== Rnf26 E3 ubiquitin-protein ligase RNF26, Mus musculus ==

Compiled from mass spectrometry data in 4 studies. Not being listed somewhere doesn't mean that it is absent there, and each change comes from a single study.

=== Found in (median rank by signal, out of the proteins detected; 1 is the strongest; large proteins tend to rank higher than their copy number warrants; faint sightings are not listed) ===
  embryonic fibroblasts: no. 6100 of 9000 (1 study)

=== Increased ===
  CD3/CD28 stimulation for 48 h vs not stimulated, Foxk1 knockout, in CD8+ T cells from wild-type mice: quantified only in KO 48 h (n=4)
  Slc6a6 (TauT) knockout vs wild type, in Lin-negative leukemia stem cells sorted from spleens of leukemic mice: 1.6-fold (n=5)

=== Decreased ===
  Elp3 knockout vs control, both with 50 nM rapamycin, in mouse EPP2 pancreatic cancer cells with doxycycline-induced Cas9: 1.8-fold (n=5)